**clpX, ATP-dependent Clp protease ATP-binding subunit ClpX, Staphylococcus aureus**

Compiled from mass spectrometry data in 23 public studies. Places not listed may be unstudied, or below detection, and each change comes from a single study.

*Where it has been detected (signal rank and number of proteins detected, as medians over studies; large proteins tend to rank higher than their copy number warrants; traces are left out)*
  cultured cells [no. 230 of 1300 (20 studies, middle half 170 to 270)]

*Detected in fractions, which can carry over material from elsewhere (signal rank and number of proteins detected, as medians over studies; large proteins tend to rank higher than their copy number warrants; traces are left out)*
  cultured cells, insoluble fraction [no. 120 of 600 (1 study)]
  cultured cells, cytoplasm [no. 170 of 730 (1 study)]
  cultured cells, culture medium [no. 240 of 1400 (1 study)]

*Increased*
  xdrA mutant vs wild type, mid-exponential phase (5 h) [secreted proteins (TCA-precipitated culture supernatant) of Staphylococcus aureus USA300 LAC grown in TSB for 5 h]: 2.6× (n=3)

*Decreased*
  A549 cell infection environment vs TSB medium [ciprofloxacin-resistant Staphylococcus aureus (strain NCTC 8325 background)]: 1.9× (n=3)
  16 h vs 3 h of growth [cells of Staphylococcus aureus USA300 LAC grown in TSB]: 1.9× (n=4)
  6 h vs 3 h of growth [secreted proteins from Staphylococcus aureus USA300 LAC cultures grown in TSB]: 4.4× (n=4)
  16 h vs 3 h of growth [secreted proteins from Staphylococcus aureus USA300 LAC cultures grown in TSB]: 4.1× (n=4)